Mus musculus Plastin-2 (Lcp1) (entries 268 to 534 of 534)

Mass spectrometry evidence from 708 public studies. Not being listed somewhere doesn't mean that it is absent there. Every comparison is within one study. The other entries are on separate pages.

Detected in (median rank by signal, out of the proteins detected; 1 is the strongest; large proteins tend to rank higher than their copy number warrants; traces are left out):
cardiomyocytes — rank 2400 of 3900 (2 studies, 930 to 3900)
kidney tubules — rank 3200 of 6600 (1 study)
embryonic cerebral cortex — rank 3200 of 6200 (2 studies, 3100 to 3400)
head — rank 3200 of 5800 (1 study)
forebrain excitatory neurons — rank 2900 of 4700 (1 study)
spermatocytes — rank 3600 of 7000 (1 study)
round spermatids — rank 3300 of 5200 (1 study)
retina — rank 4000 of 7300 (3 studies, 1900 to 4700)
cortical neurons — rank 3300 of 4900 (1 study)
small cell lung cancer cells — rank 3700 of 5700 (1 study)
gastruloids — rank 3600 of 5500 (1 study)

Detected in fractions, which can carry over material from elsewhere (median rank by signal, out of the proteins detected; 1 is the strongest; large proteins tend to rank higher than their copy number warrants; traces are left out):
spleen macrophages, culture medium — rank 2 of 280 (1 study)
bone marrow, cytoplasm — rank 13 of 7300 (1 study)
gonadal white adipocytes, culture medium — rank 15 of 6900 (1 study)
bone marrow neutrophils, neutrophil extracellular traps — rank 16 of 4600 (1 study)
T-cell blasts, T-cell immunological synaptosomes — rank 14 of 3300 (1 study)
bone marrow-derived macrophages, culture medium — rank 9 of 1200 (1 study)
bone marrow neutrophils, neutrophil extracellular traps (Mus musculus with SFTS virus) — rank 17 of 4200 (1 study)
MH-S cells, extracellular vesicles — rank 32 of 4300 (1 study)
cytotoxic T cells, culture medium — rank 17 of 1000 (1 study)
bone marrow-derived macrophages, extracellular vesicles — rank 16 of 830 (1 study)
RAW264.7 cells, culture medium — rank 15 of 680 (1 study)
bone marrow c-Kit+ cells, culture medium — rank 21 of 1000 (1 study)
bone marrow, membranes — rank 75 of 8500 (1 study)
T cells, extracellular vesicles — rank 26 of 620 (1 study)
mast cell intracellular traps, secretome — rank 24 of 440 (1 study)
cytotoxic T cells, extracellular vesicles — rank 38 of 1100 (2 studies, 5 to 72)
T-cell blasts, exosomes — rank 66 of 3100 (1 study)
lung, soluble fraction — rank 71 of 1900 (1 study)
mast cells, secretome — rank 30 of 340 (1 study)
induced regulatory T cells, cell surface — rank 85 of 2400 (1 study)
spleen, integral membranes — rank 85 of 2200 (1 study)
lung, insoluble fraction — rank 130 of 2000 (1 study)
liver, cytoplasm — rank 310 of 6600 (1 study)
bronchoalveolar lavage fluid, extracellular vesicles — rank 58 of 220 (1 study)
J774 macrophages, light membranes — rank 230 of 3100 (1 study)
astrocytes, culture medium — rank 240 of 3400 (1 study)
placenta, extracellular vesicles — rank 150 of 1200 (1 study)
lung, nuclear extract — rank 390 of 7400 (1 study)
splenic dendritic cells, plasma membrane — rank 170 of 1400 (1 study)
liver, extracellular matrix — rank 250 of 2800 (1 study)
liver, post-nuclear supernatant — rank 320 of 3800 (1 study)
bone marrow-derived dendritic cells, phagosomes — rank 240 of 2300 (1 study)
splenic dendritic cells, intracellular compartment — rank 200 of 1500 (1 study)
primary hepatocytes, culture medium — rank 280 of 2900 (1 study)
4T1 cells, extracellular vesicles — rank 180 of 1100 (1 study)
bone marrow-derived macrophages, phagosomes — rank 270 of 2100 (1 study)
RAW264.7 cells, extracellular vesicles — rank 190 of 930 (1 study)
brain microvessels, microvascular fragments — rank 600 of 9100 (1 study)
reprogrammed hepatocytes, culture medium — rank 270 of 1700 (1 study)
hepatocytes, culture medium — rank 250 of 1400 (1 study)
M1 myeloid leukemia cells, cell surface — rank 200 of 800 (1 study)
RAW264.7 cells, exosomes — rank 210 of 790 (1 study)
pancreas, extracellular matrix-enriched fraction — rank 260 of 1200 (1 study)
lung, integral membranes — rank 390 of 2200 (1 study)
macrophages, ribosomes — rank 330 of 1400 (1 study)
RAW264.7 cells, phagosomes — rank 500 of 2800 (1 study)
mesothelial cells, cytosol — rank 640 of 4200 (1 study)
lung, extracellular vesicles — rank 510 of 2600 (1 study)
hippocampus, synaptosomes — rank 780 of 5300 (2 studies, 280 to 1300)
brain endothelial cells, culture medium — rank 500 of 2000 (1 study)
hippocampus, cytosol — rank 1000 of 7800 (1 study)
small intestinal epithelial cells, cytosol — rank 850 of 4900 (1 study)
heart, membranes — rank 880 of 4900 (1 study)
cerebral cortex, synaptosomes — rank 1100 of 8100 (1 study)
striatum, synaptosomes — rank 1100 of 7800 (1 study)
cerebral cortex, cytosol — rank 1200 of 8200 (1 study)
primary myoblasts, cytoplasm — rank 950 of 3800 (1 study)
spinal cord, insoluble fraction — rank 980 of 3800 (1 study)
pancreas, soluble fraction — rank 1000 of 4000 (1 study)
cerebral cortex, synaptoneurosomes — rank 2300 of 8600 (1 study)

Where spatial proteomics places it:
cytosol — RAW264.7 cells
cytoplasm — liver

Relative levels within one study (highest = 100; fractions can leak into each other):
spleen 100, skeletal muscle 30, lung 27, heart 26, down to cerebellum 22
liver 100, kidney 48, brain 19
spleen 100, lung 60, thymus 37, kidney 1
4-cell embryo 100, late 2-cell embryo 85, MII oocytes 80, morula 76, down to blastocyst 32
cultured microglia 100, BV-2 cells 37, microglia 18
liver 100, kidney 46, brain 27
bone marrow 100, spleen 80, lung 39, subcutaneous white adipose tissue 21, down to brain 4
fractions of neural stem cells: cytosol 100, whole 73, nucleus 33
fractions of 4T1 cells: motile vesicles 100, blebbisomes 48, large extracellular vesicles 40, 2800 g pellet 30, down to small extracellular vesicles 29

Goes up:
day 15 vs day 13 [amniotic fluid of mouse fetuses]: 4.3-fold (n=3)
high-fat diet vs normal chow diet [aorta arch of adult male Ldlr-/- mice]: 7.3-fold (n=5)
angiotensin II infusion vs saline [aorta segments of adult male Apoe-/- mice]: 4.3-fold (n=48)
angiotensin II infusion vs saline [aorta segments of adult male Ldlr-/- mice]: 6-fold (n=48)
high-fat diet vs regular chow diet, 3 months [aorta of Ldlr-deficient mice]: 2.9-fold (n=4)
high-fat diet vs regular chow diet, 6 months [aorta of Ldlr-deficient mice]: 9.6-fold (n=4)
smooth muscle Srf knockout vs Cre-negative control [whole aorta of Srf-floxed mice treated with tamoxifen]: 1.8-fold (n=6)
rapamycin vs no rapamycin, both with anti-IgM + anti-CD40 + IL-4 [primary B cells from mouse lymph nodes, activated in culture]: 1.6-fold (n=3)
Candida albicans infection vs naive, in wild-type mice [blood plasma of C57BL/6J wild-type mice]: 3.4-fold (n=6)
yeast infection (72 h) vs naive, in wild-type mice [blood plasma of 8-week-old C57BL/6J wild-type mice]: 3.4-fold (n=6)
5 days after Trypanosoma brucei brucei infection vs before infection, in control Black mice [blood plasma of C57BL/6 (Black) mice]: 2.7-fold (n=4)
5 days after Trypanosoma brucei brucei infection vs before infection, in haptoglobin-knockout mice [blood plasma of haptoglobin-knockout mice]: 1.6-fold (n=4)
12 days after Trypanosoma brucei brucei infection vs before infection, in control Black mice [blood plasma of C57BL/6 (Black) mice]: 2.8-fold (n=3)
12 days after Trypanosoma brucei brucei infection vs before infection, in haptoglobin-knockout mice [blood plasma of haptoglobin-knockout mice]: 3.1-fold (n=3)
malaria-associated ARDS at 7 days post-infection vs uninfected control [serum of adult male DBA/2 mice]: quantified only in ARDS 7 dpi (n=4)
malaria-associated ARDS at 9 days post-infection vs uninfected control [serum of adult male DBA/2 mice]: quantified only in ARDS 9 dpi (n=4)
malaria-associated ARDS at 7 days post-infection vs uninfected control [TCA/acetone-precipitated serum of adult male DBA/2 mice]: 4-fold (n=4)
H. pylori gavage (4 weeks) vs water gavage [serum of mice]: 1.9-fold (n=6)
leukemia with heterozygous mutant IL7R vs control pro/pre-B cells [sorted CD45-intermediate B220-intermediate IgM-negative pro- and pre-B cell precursors from bone marrow of mice]: 1.9-fold (n=3)
4 weeks vs 1 week of age [brain of C57BL/6J mice]: 1.6-fold (n=9)
LPS (48 h) vs unchallenged, wild type mice [bronchoalveolar lavage fluid of mice]: 1.9-fold
LPS (48 h) vs unchallenged, mannose receptor knockout mice [bronchoalveolar lavage fluid of mice]: 2.6-fold
high-fat diet vs normal chow diet [interscapular brown adipose tissue of mice]: 2.4-fold (n=4)
DSS colitis day 10 vs healthy [decellularized extracellular matrix of colon from mice]: 3.4-fold (n=5)
DSS colitis day 38 vs healthy [decellularized extracellular matrix of colon from mice]: 3.6-fold (n=5)
DSS colitis day 80 vs healthy [decellularized extracellular matrix of colon from mice]: 2.9-fold (n=5)
C. rodentium-attached vs non-attached cells, wild-type infection at 6 dpi [EpCAM+ colonic epithelial cells sorted from distal colon of C57BL/6 mice]: 2-fold (n=3)
C. rodentium-attached vs non-attached cells, CRM12 infection at 6 dpi [EpCAM+ colonic epithelial cells sorted from distal colon of C57BL/6 mice]: 1.7-fold (n=3)
lysolecithin lesion at 7 dpi vs no injection [corpus callosum of mice]: 6.2-fold (n=4)
lysolecithin lesion at 14 dpi vs no injection [corpus callosum of mice]: 6-fold (n=5)
treated vs untreated [distal colon of mice]: 1.9-fold (n=8)
2i + LIF medium vs serum + LIF medium [46C mouse embryonic stem cells]: 6.4-fold (n=2)
8 weeks high-fat diet vs 8 weeks regular chow [epididymal visceral white adipose tissue of mice]: 6.7-fold (n=5)
4 weeks high-fat diet then 4 weeks chow vs 8 weeks regular chow [epididymal visceral white adipose tissue of mice]: 6.5-fold (n=5)
RDEB vs wild type, 3-4 weeks old [forepaws of mice]: 1.9-fold (n=3)
RDEB vs wild type, 10 weeks old [forepaws of mice]: 2.6-fold (n=3)
COX10 knockout vs wild type [gastrocnemius muscle of adult male mice]: 2.2-fold (n=3)
medium from Atg7 knockout adipocytes vs medium from wild type adipocytes, both on high-fat diet [medium conditioned for 24 h by gonadal white adipose tissue adipocytes from high-fat-diet-fed mice]: 1.7-fold (n=4)
Bud23 knockout (Mck-Cre) vs Cre-negative littermate control [hearts of 26-day-old Bud23 fl/fl mice]: 1.6-fold (n=3)
heterozygous Chchd10 mutant knock-in vs wild type [heart tissue of mice]: 3.3-fold (n=4)
Barth syndrome model vs wild type, both given solvent [heart tissue of mice]: 3.8-fold (n=3)
AAV wild-type Rbm20 vs PBS, in wild-type mice [hearts of mice]: 1.4-fold (n=4)
6-AN/Cys@ZIF-8 (24 h) vs untreated [mouse Hepa1-6 hepatoma cells]: 1.8-fold (n=4)
Tg-SwDI vs wild type, both placebo treated [hippocampus of female mice]: 1.6-fold (n=4)
day 4 neutrophils vs day 0 progenitors, control cells [neutrophils differentiated from mouse Hoxb8 cells for 4 days vs mouse Hoxb8 cell-derived progenitors, before differentiation]: 5.6-fold (n=3)
Schistosoma mansoni infection (7 weeks) vs uninfected [paraffin-embedded ileum of female C57BL/6 mice]: 3.7-fold (n=3)
unilateral ureteral obstruction vs sham operation [kidney of adult mice]: 16-fold (n=5)
4 weeks vs 1 week of age [kidney of C57BL/6J mice]: 1.7-fold (n=10)
Pkd1nl/nl vs wild type [extracted fraction of kidneys from mice]: 2.5-fold (n=4)
liver-specific Uox knockout vs control [kidney of mice with hepatocyte-specific Uox deletion and control mice]: 2.7-fold (n=6)
old (20 months) vs young (3 months) [left ventricle of male C57BL/6J mice]: 1.7-fold (n=5)
high-fat diet, L-NAME and chronic hypoxia vs standard chow diet [left ventricle of adult mice]: 1.8-fold (n=5)
chronic hypoxia added to high-fat diet and L-NAME vs high-fat diet and L-NAME alone [left ventricle of adult mice]: 1.7-fold (n=5)
K6W-Ub transgenic vs wild type, at postnatal day 1 [whole lenses of postnatal day 1 C57BL/6J mice]: 1.4-fold (n=3)
CCl4 vs olive oil control [liver of male C57BL/6 mice]: 1.4-fold (n=3)
MYC-driven hepatocellular carcinoma (MYC on) vs normal liver (MYC off) [liver of LAP-tTA/tetO-MYC mice]: 2.8-fold (n=9)
NRF1 knockout vs control [liver of adult C57BL/6 mice]: 1.9-fold (n=12)
hepatocyte Tsc1 knockout with RagA GTP vs wild type [livers of adult female mice after 24 h fasting]: 1.4-fold (n=4)
advanced NASH (fibrotic) vs normal [liver of mice]: 1.7-fold (n=8)
high-fat diet vs regular chow diet, 6 months [liver of Ldlr-deficient mice]: 2.2-fold (n=6)
hepatocyte-specific Atg7 knockout vs control [cytoplasmic fraction of livers from 3-month-old C57BL/6 mice]: 2-fold
fast food-mimicking diet vs low-fat diet, both at 22 °C for 24 weeks [liver of adult male mice]: 1.6-fold (n=6)
Nedd4-2 conditional knockout vs control, both on vehicle food [lungs of adult mice with doxycycline-inducible Nedd4-2 deletion in lung epithelial cells and littermate controls]: 1.9-fold (n=8)
LPS vs saline control [lung of adult male C57BL/6 mice]: 1.8-fold (n=3)
LPS plus insulin vs saline control [lung of adult male C57BL/6 mice]: 1.7-fold (n=3)
bleomycin vs saline, in Vcan heterozygous mice [lung tissue of mice]: 2-fold (n=3)
32 °C vs 37 °C, both in 350 mOsm/l medium [quiescent primary lung fibroblasts from mice, grown to confluence in culture]: 1.4-fold (n=2)
Neisseria OMVs (50 µg/mL, 24 h) vs PBS [mouse macrophages in culture]: 1.6-fold (n=3)
IL-4 and IL-33 vs untreated [cultured primary mouse mast cells]: 1.5-fold (n=4)
IgE, IL-4 and IL-33 vs untreated [cultured primary mouse mast cells]: 1.7-fold (n=4)
monocytic MDSC vs TAM [purified monocytic myeloid-derived suppressor cells differentiated ex vivo from bone marrow of C57BL/6 mice vs ex vivo differentiated bone marrow-derived myeloid cells of C57BL/6 mice cultured in B16F0-MCSF conditioned medium]: 2.3-fold (n=3)
rd10 (vehicle-treated) vs normal C57BL/6J [neural retina of mice at postnatal day 18]: 1.9-fold (n=4)
postnatal day 5 vs day 2 [oocytes isolated from mouse ovaries]: 3.8-fold (n=6)
cerulein-induced acute pancreatitis vs sham [pancreas of mice]: 2-fold (n=6)
treated vs untreated [proximal colon of mice]: 2.5-fold (n=8)
IFN-γ activation vs resting [phagosomes isolated from RAW264.7 mouse macrophages]: 1.9-fold (n=3)
Pkp2 conditional knockout vs control [right ventricle of mice]: 2.5-fold (n=5)
old (20 months) vs young (3 months) [right ventricle of male C57BL/6J mice]: 1.5-fold (n=5)
high-fat diet, L-NAME and chronic hypoxia vs standard chow diet [right ventricle of adult mice]: 2-fold (n=4)
chronic hypoxia vs standard chow diet (normoxia) [right ventricle of adult mice]: 1.7-fold (n=4)
chronic hypoxia added to high-fat diet and L-NAME vs high-fat diet and L-NAME alone [right ventricle of adult mice]: 1.7-fold (n=5)
skin incision vs sham [skin of mice]: 3.2-fold (n=3)
imiquimod with vehicle gel vs vehicle gel only [back skin of adult mice]: 3.2-fold (n=6)
4 weeks vs 1 week of age [spleen of C57BL/6J mice]: 3.1-fold (n=10)
smooth muscle-specific LRP1 knockout vs wild type [superior mesenteric artery of 14-week-old mice]: quantified only in LRP1 knockout (n=4)
corneal abrasion (18 h) vs basal, in Pax6+/+ mice [tears of adult female mice]: 5.6-fold (n=5)
corneal abrasion (18 h) vs basal, in Pax6+/- mutant mice [tears of adult female mice]: 6.2-fold (n=5)
corneal abrasion (18 h) vs basal, in Pax6+/+ mice [tears of adult male mice]: quantified only in Male WT abraded (n=5)
corneal abrasion (18 h) vs basal, in Pax6+/- mutant mice [tears of adult male mice]: 19-fold (n=5)
human aromatase overexpression (AROM+) vs wild type [testis of 11-month-old male mice]: 11-fold (n=3)
Mov10l1 conditional knockout vs littermate control [testes of adult mice]: 1.9-fold (n=5)
NHWD870 (4 mg/kg, 3 weeks) vs untreated [testis of six-week-old male C57 mice]: 1.7-fold (n=3)
MuRF1 overexpression vs empty vector control [tibialis anterior muscle of adult C57BL/6 mice electroporated with plasmid]: 1.8-fold (n=4)
old (20 months) vs young (3 months) [ventricular septum of male C57BL/6J mice]: 1.7-fold (n=5)
high-fat diet vs control diet [visceral white adipose tissue of adult male C57BL/6 mice]: 3.6-fold (n=6)
high-fat diet in low responders vs control diet [visceral white adipose tissue of adult male C57BL/6 mice]: 2-fold (n=6)

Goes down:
LPS + IL-4 stimulation vs naive [primary B cells from mouse lymph nodes, activated in culture]: 2.1-fold (n=3)
activated vs naive [primary B cells from mouse lymph nodes]: 1.6-fold (n=3)
LPS and IL-4 (24 h) vs naive [CD19+ B cells sorted from lymph nodes of adult C57BL/6 mice]: 1.5-fold (n=3)
anti-CD40 + IL-4 (40 h) vs naive [B cells purified from lymph nodes of adult C57BL/6 mice]: 2.6-fold (n=3)
anti-IgM + anti-CD40 (40 h) vs naive [B cells purified from lymph nodes of adult C57BL/6 mice]: 1.6-fold (n=3)
anti-IgM + anti-CD40 + IL-4 (40 h) vs naive [B cells purified from lymph nodes of adult C57BL/6 mice]: 2.6-fold (n=3)
anti-IgM + IL-4 (40 h) vs naive [B cells purified from lymph nodes of adult C57BL/6 mice]: 2.8-fold (n=3)
Stab2 knockout vs wild type [blood plasma of mice]: 1.5-fold (n=5)
CD3/CD28 activation for 48 h vs non-stimulated, empty vector [primary CD4+ T cells from mice transduced with an empty vector]: 1.6-fold (n=4)
CD3/CD28 stimulation for 48 h vs not stimulated, Foxk1 knockout [CD8+ T cells from wild-type mice]: 1.7-fold (n=4)
neonatal vs normal-hearing adult [cochleae of male BALB/c mice vs cochleae of adult male BALB/c mice]: 3.4-fold (n=3)
EGF + bFGF vs bFGF alone (10-day culture) [astrocytes cultured from postnatal cerebral cortex of C57BL/6J mice]: 3.4-fold (n=4)
48 h of epiblast-like cell induction vs untreated [mouse embryonic stem cells (E14TG2a) differentiated towards epiblast-like cells]: 3.4-fold (n=4)
serum/LIF steady state vs 2iL ground state [mouse E14Tg2a embryonic stem cells]: quantified only in 2iL ground state (n=3)
epiblast-like stem cells (72 h) vs 2iL ground state [mouse E14Tg2a embryonic stem cells]: quantified only in 2iL ground state (n=3)
2iL to serum/LIF for 1 day vs 2iL [mouse E14Tg2a embryonic stem cells]: 3.1-fold (n=3)
2iL to serum/LIF for 3 days vs 2iL [mouse E14Tg2a embryonic stem cells]: quantified only in 2iL ground state (n=3)
CHIR99021 only (PD0325901 withdrawn) for 3 days vs 2iL [mouse E14Tg2a embryonic stem cells]: quantified only in 2iL control (n=3)
72 h vs 0 h [mouse embryonic stem cell-derived gastruloids]: quantified only in 0 h (n=3)
96 h vs 0 h [mouse embryonic stem cell-derived gastruloids]: quantified only in 0 h (n=3)
120 h vs 0 h [mouse embryonic stem cell-derived gastruloids]: quantified only in 0 h (n=3)
high-fat diet-induced obesity vs chow-fed control [inguinal white adipose tissue of adult male C57BL/6J mice]: 1.8-fold (n=5)
wild-type Citrobacter rodentium infection vs uninfected [intestinal epithelial cells isolated from the colon of mice]: 1.3-fold (n=2)
DEN-induced tumor vs nontumor tissue of DEN-treated mice [mitochondria isolated from liver of adult C3H/HeJ mice]: 1.8-fold (n=9)
high-fat diet vs chow diet, both vehicle-treated [liver tissue of adult male C57BL/6N mice on a high-fat diet vs liver tissue of adult male C57BL/6N mice on a chow diet]: 2.1-fold (n=3)
IMT vs vehicle, both on a chow diet [ultrapure mitochondria isolated from liver of adult male C57BL/6N mice on a chow diet]: 1.7-fold (n=3)
p62 T352A knock-in vs p62 wild type, both with hepatocyte Atg7 knockout [cytoplasmic fraction of livers from 3-month-old C57BL/6 mice]: 1.7-fold
pirfenidone vs vehicle in Nedd4-2 conditional knockout mice [lungs of adult mice with doxycycline-inducible Nedd4-2 deletion in lung epithelial cells and littermate controls]: 1.7-fold (n=8)
E15.5 vs E14 [neocortex lysate of CD-1 mice]: 1.6-fold (n=3)
zileuton vs vehicle gel, both with imiquimod [back skin of adult mice]: 1.5-fold (n=6)
cligosiban vs vehicle gel, both with imiquimod [back skin of adult mice]: 1.6-fold (n=6)
zygotene vs leptotene spermatocytes [sorted male germ cells from mouse testis]: 2.1-fold (n=3)
cold (5 °C) vs thermoneutral (30 °C), 3 weeks [subcutaneous white adipose tissue of male C57BL/6J mice]: 2.1-fold (n=5)

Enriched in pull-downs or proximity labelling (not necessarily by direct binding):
TurboID-expressing cells vs untransduced cells, both with biotin and PBS [streptavidin pull-downs of biotinylated proteins from BV-2 mouse microglia expressing TurboID alone vs streptavidin pull-downs of biotinylated proteins from untransduced BV-2 mouse microglia]: 11-fold (n=3)
CD5-OST pull-down vs wild-type control pull-down, anti-CD3 and anti-CD4 stimulation for 30 s [Strep-Tactin pull-downs from short-term expanded primary CD4+ T cells of mice]: 2.4-fold (n=3)
TurboID pull-down vs general negative control [TurboID streptavidin pull-downs from mouse embryonic fibroblast cells]: 2.2-fold (n=5)
Advillin-Cre TurboID vs Cre-negative control, both given biotin water [streptavidin pull-downs from plantar paw skin of adult mice fed biotin water]: 3.4-fold (n=9)
Anxa1-Cre APEX2 pull-down vs Cre-negative control, Lrrk2 G2019S vehicle [streptavidin pull-downs of APEX2-biotinylated proteins from the striatum of adult mice with Anxa1-Cre-targeted dopamine axons]: 230-fold (n=3)

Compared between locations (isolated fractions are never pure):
MoVes vs small EVs [extracellular vesicles from mouse 4T1 breast cancer cells]: 3.9-fold higher (n=3)
MoVes vs large EVs [extracellular vesicles from mouse 4T1 breast cancer cells]: 2.2-fold higher (n=3)
brain capillary fraction vs whole brain lysate [Mus musculus]: 1.8-fold higher (n=4)
isolated brain endothelial cells vs full brain tissue [Mus musculus]: 3.6-fold higher (n=4)
FnBPA5-positive vs FnBPA5-negative regions [Salmonella-infected cecal mucosa of adult C57BL/6 mice, laser-capture microdissected, day 3 after infection]: 2.7-fold higher (n=4)
cerebellum vs frontal cortex [Mus musculus]: 1.6-fold higher (n=8)
GFP-positive interneurons vs GFP-negative cells, both from sham mice [Mus musculus]: 14-fold lower (n=6)
GFP-positive interneurons vs GFP-negative cells, both sham [Mus musculus]: 18-fold lower (n=6)
cTECs vs mTECs [Mus musculus]: 1.7-fold lower (n=3)
kidney vs brain [Mus musculus]: 2.5-fold higher (n=2)
kidney vs brain [Mus musculus]: 1.6-fold higher (n=2)
kidney vs liver, ZT10 [Mus musculus nuclear extract]: 2-fold lower (n=3)
abscess vs cortex, 4 days post infection [Mus musculus]: 15-fold higher (n=3)
abscess vs cortex, 10 days post infection [Mus musculus]: 25-fold higher (n=2)
liver vs brain [Mus musculus]: 5.2-fold higher (n=2)
liver vs brain [Mus musculus]: 3.6-fold higher (n=2)
lung vs kidney [Mus musculus]: 96-fold higher (n=3)
lung vs liver [Mus musculus membranes]: 1.6-fold higher (n=3)
lung vs liver, ZT7 [Mus musculus nuclear extract]: 11-fold higher (n=3)
lung vs liver, ZT10 [Mus musculus nuclear extract]: 3-fold higher (n=3)
nucleus vs whole cell input [mouse neural stem cells]: 2.1-fold lower (n=4)
nucleus vs cytosol [mouse neural stem cells]: 2.9-fold lower (n=4)
pDC vs cDC1 [Mus musculus]: 1.8-fold lower (n=4)
preCFU-E vs preMegE, both wild type [Mus musculus]: 3.3-fold lower (n=3)
right atrium vs right ventricle [heart tissue of mice]: 1.5-fold higher (n=3)
epithelial cell-enriched fraction vs whole jejunum tissue [Mus musculus]: 2.4-fold lower (n=9)
TIS vs parental cell lysate [Mus musculus T-cell blasts]: 2.9-fold higher (n=3)
TIS vs parental cell lysate [Mus musculus T-cell blasts]: 2-fold higher (n=3)
exosomes vs parental cell lysate [Mus musculus T-cell blasts]: 1.8-fold higher (n=3)
tendon vs muscle-tendon junction [soleus muscle of mice, dissected into parts]: 4.4-fold higher (n=4)
thymus vs spleen [Mus musculus]: 3.1-fold lower (n=3)

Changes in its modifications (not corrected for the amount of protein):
S257 phosphorylation (Q61233): JAK2 V617F vs wild-type JAK2, both untreated [mouse Ba/F3 pro-B cells expressing JAK2]: 4-fold lower (n=4)
S257 phosphorylation (Q61233): EPO vs untreated, wild-type JAK2 [mouse Ba/F3 pro-B cells expressing JAK2]: 1.5-fold higher (n=4)
S257 phosphorylation (Q61233): ruxolitinib and EPO vs EPO alone, wild-type JAK2 [mouse Ba/F3 pro-B cells expressing JAK2]: 2.2-fold lower (n=4)
S257 phosphorylation (Q61233): HBSS starvation (1 h) vs fed DMEM, in ULK1-re-expressing cells [ULK1/ULK2 double knockout mouse embryonic fibroblasts]: 2-fold higher (n=5)
S257 phosphorylation (Q61233): 32 °C vs 37 °C, both in 350 mOsm/l medium [quiescent primary lung fibroblasts from mice, grown to confluence in culture]: 2.4-fold higher (n=2)
S5 phosphorylation (Q61233): JAK2 V617F vs wild-type JAK2, both untreated [mouse Ba/F3 pro-B cells expressing JAK2]: 2-fold higher (n=4)
S5 phosphorylation (Q61233): EPO vs untreated, wild-type JAK2 [mouse Ba/F3 pro-B cells expressing JAK2]: 5-fold higher (n=4)
S5 phosphorylation (Q61233): ruxolitinib and EPO vs EPO alone, wild-type JAK2 [mouse Ba/F3 pro-B cells expressing JAK2]: 15-fold lower (n=4)
S5 phosphorylation (Q61233): Ybx1 shRNA knockdown vs non-targeting shRNA [mouse Ba/F3 pro-B cells expressing JAK2 V617F]: 1.9-fold lower (n=4)
S5 phosphorylation (Q61233): quizartinib (1.5 h) vs untreated [mouse Ba/F3 cells expressing FLT3-ITD with the insertion in the juxtamembrane domain]: 7.4-fold lower (n=4)
S5 phosphorylation (Q61233): quizartinib (24 h) vs untreated [mouse Ba/F3 cells expressing FLT3-ITD with the insertion in the juxtamembrane domain]: 5.6-fold lower (n=4)
S5 phosphorylation (Q61233): quizartinib (24 h) vs untreated [mouse Ba/F3 cells expressing FLT3-ITD with the insertion in the tyrosine kinase domain]: 5.1-fold lower (n=4)
S5 phosphorylation (Q61233): long-acting glucagon analogue vs vehicle, chow diet [liver of mice]: 1.9-fold higher (n=4)
S5 phosphorylation (Q61233): 32 °C vs 37 °C, both in 350 mOsm/l medium [quiescent primary lung fibroblasts from mice, grown to confluence in culture]: 1.8-fold lower (n=2)
S7 phosphorylation (Q61233): JAK2 V617F vs wild-type JAK2, both untreated [mouse Ba/F3 pro-B cells expressing JAK2]: quantified only in V617F untreated (n=4)
S7 phosphorylation (Q61233): EPO vs untreated, wild-type JAK2 [mouse Ba/F3 pro-B cells expressing JAK2]: quantified only in WT EPO (n=4)
S7 phosphorylation (Q61233): ruxolitinib and EPO vs EPO alone, wild-type JAK2 [mouse Ba/F3 pro-B cells expressing JAK2]: quantified only in WT EPO (n=4)
S7 phosphorylation (Q61233): pilocarpine-induced status epilepticus vs mock treatment, both 4 h after, diazepam given to both [hippocampus of adult male C57BL/6N mice]: 2.1-fold higher (n=4)
S7 phosphorylation (Q61233): pilocarpine-induced status epilepticus vs mock treatment, both 24 h after, diazepam given to both [hippocampus of adult male C57BL/6N mice]: 2.3-fold higher (n=4)
T527 and/or T528 phosphorylation (Q61233): BVD-523 vs no inhibitor, Erk1 R84S, day 3 [mouse NIH3T3 cell clones stably expressing human Erk1]: 3.6-fold lower (n=3)